# Sterol 24-C-methyltransferase ERG6 (ERG6) in Saccharomyces cerevisiae [P25087]

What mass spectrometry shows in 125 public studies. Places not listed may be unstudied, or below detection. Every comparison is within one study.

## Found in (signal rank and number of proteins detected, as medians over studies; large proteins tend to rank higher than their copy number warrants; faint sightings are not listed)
* meiotic cells — rank 170 of 2600 (1 study)
* cultured cells — rank 270 of 2800 (96 studies, middle half 220 to 380)
* colonies — rank 600 of 2500 (1 study)

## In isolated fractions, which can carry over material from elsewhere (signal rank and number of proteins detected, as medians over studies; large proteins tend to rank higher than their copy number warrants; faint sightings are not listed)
* cultured cells, vacuolar membrane — rank 17 of 2600 (1 study)
* cultured cells, vacuoles — rank 24 of 1600 (4 studies, 22 to 61)
* cultured cells, ER membranes, Rtn1 immunoisolation — rank 36 of 1600 (1 study)
* cultured cells, 6,000 g pellet — rank 120 of 4000 (1 study)
* cultured cells, 3,000 g pellet — rank 120 of 3900 (1 study)
* cultured cells, 1,000 g pellet — rank 120 of 3900 (1 study)
* cultured cells, insoluble fraction — rank 130 of 3000 (2 studies, 130 to 140)
* cultured cells, 12,000 g pellet — rank 150 of 3600 (1 study)
* cultured cells, ER membranes, Elo3 immunoisolation — rank 110 of 2100 (1 study)
* cultured cells, carbonate-washed membranes — rank 140 of 2900 (1 study)
* cultured cells, mitochondria — rank 140 of 2600 (7 studies, 59 to 280)
* cultured cells, 24,000 g pellet — rank 200 of 3400 (1 study)
* cultured cells, nucleus — rank 200 of 3400 (2 studies, 130 to 270)
* cultured cells, crude membranes — rank 240 of 3500 (1 study)
* cultured cells, chromatin — rank 400 of 4300 (2 studies, 370 to 430)
* cultured cells, size-exclusion fraction 5 (high molecular weight) — rank 160 of 610 (1 study)
* cultured cells, soluble fraction — rank 420 of 2200 (4 studies, 220 to 720)
* cultured cells, 78,000 g pellet — rank 780 of 2800 (1 study)

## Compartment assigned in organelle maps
* lipid droplet (UniProt gives microsome and mitochondrion) — yeast cells
* endoplasmic reticulum — yeast cells

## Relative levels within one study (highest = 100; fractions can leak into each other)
* fractions of cultured cells: ER membranes, Rtn1 immunoisolation 100, carbonate-washed membranes 20, crude membranes 13, whole 10
* fractions of cultured cells: 100 kDa filter retentate 100, 30 kDa filter retentate 51, 50 kDa filter retentate 40
* fractions of cultured cells: 1,000 g pellet 100, 3,000 g pellet 99, 6,000 g pellet 72, 12,000 g pellet 47, down to cytosol 2

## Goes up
* Saccharomyces cerevisiae bioethanol strain Ethanol Red grown in anaerobic glucose-limited chemostats | 12 °C vs 30 °C | 2.5-fold (n=3)
* chromatin fraction of alpha-factor G1-arrested Saccharomyces cerevisiae cells | Zeocin vs untreated, in wild-type cells | 1.4-fold (n=3)

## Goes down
* Saccharomyces cerevisiae chemostat cultures at dilution rate 0.2 per hour | nitrogen limitation (C/N 30) vs carbon limitation | 1.9-fold (n=2)
* Saccharomyces cerevisiae chemostat cultures at dilution rate 0.2 per hour | nitrogen limitation (C/N 50) vs carbon limitation | 1.9-fold (n=2)
* Saccharomyces cerevisiae chemostat cultures at dilution rate 0.2 per hour | nitrogen limitation (C/N 115) vs carbon limitation | 1.9-fold (n=2)
* BY4741 yeast cells | NatA knockout vs wild type, both grown on glycerol | 1.8-fold (n=3)
* glucose-limited chemostat cultures of Saccharomyces cerevisiae CEN.PK113-7D | two-compartment scale-down system with glucose gradients vs single well-mixed chemostat | 1.8-fold (n=18)
* clarified lysate of Saccharomyces cerevisiae BY4742 cells from log-phase culture | desiccated and rehydrated soluble fraction vs total lysate | 1.9-fold (n=3)
* mitochondria isolated from Saccharomyces cerevisiae YPH499 cells | 37 °C vs 23 °C in wild type | 1.9-fold (n=4)

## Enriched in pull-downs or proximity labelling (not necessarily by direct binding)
* anti-FLAG pull-downs from Saccharomyces cerevisiae cells | Cdc48-FLAG pull-down vs untagged control, at 48 h of growth | 2.6-fold (n=4)
* anti-GFP pull-downs from phosphate-starved (8 h) Saccharomyces cerevisiae cells | Atg11-3GFP pull-down vs GFP alone | 2.9-fold (n=4)
* anti-ALFA pull-downs from Saccharomyces cerevisiae cells | ALFA-tagged Lcb1 pull-down vs untagged control pull-down | 2.6-fold (n=3)
* anti-ALFA pull-downs from Saccharomyces cerevisiae cells | ALFA-tagged Lcb1 lacking transmembrane helix 1 pull-down vs untagged control pull-down | 4.5-fold (n=3)
* streptavidin pull-downs from Saccharomyces cerevisiae cells overexpressing Pex3 under the TEF1 promoter, grown in YPAD with biotin | Pex3-TurboID pull-down vs control without TurboID, both with 100 µM biotin for 3 h | 8.2-fold (n=3)
* streptavidin pull-downs of biotinylated proteins from isolated mitochondria of Saccharomyces cerevisiae | intermembrane space APEX vs no APEX, wild type | quantified only in WT IMS-APEX (n=4)

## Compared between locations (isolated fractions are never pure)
* high-speed sedimentation fractions of cross-linked lysate of Saccharomyces cerevisiae cells expressing Myc-tagged Tpk3 | pellet vs supernatant fraction, unstressed | 18-fold lower (n=3)
* Saccharomyces cerevisiae cells expressing Elo3 bait grown in SCD complete medium | Elo3-isolated ER membranes vs whole cell lysate | 3.1-fold higher (n=3)
* Saccharomyces cerevisiae cells expressing Rtn1 bait grown in SCD complete medium | Rtn1-isolated ER membranes vs whole cell lysate | 3.3-fold higher (n=3)

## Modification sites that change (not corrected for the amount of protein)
* S33 phosphorylation (P25087): Saccharomyces cerevisiae wild-type cells grown in synthetic dextrose complete medium | nitrogen starvation vs exponential growth, wild type | 15-fold higher (n=6)
* S378 phosphorylation (P25087): Saccharomyces cerevisiae cells grown in SD medium | heat shock vs exponential growth, both untreated | quantified only in exponential untreated (n=3)
* S378 phosphorylation (P25087): Saccharomyces cerevisiae BY4741 cells | starvation vs exponential growth | 3.5-fold lower (n=2)
* T373 phosphorylation (P25087): Saccharomyces cerevisiae cells grown in SD medium | 8 days of starvation vs exponential growth, both untreated | quantified only in day 8 untreated (n=3)
* T4 phosphorylation (P25087): Saccharomyces cerevisiae wild-type cells grown in synthetic dextrose complete medium | nitrogen starvation vs exponential growth, wild type | 1.5-fold lower (n=6)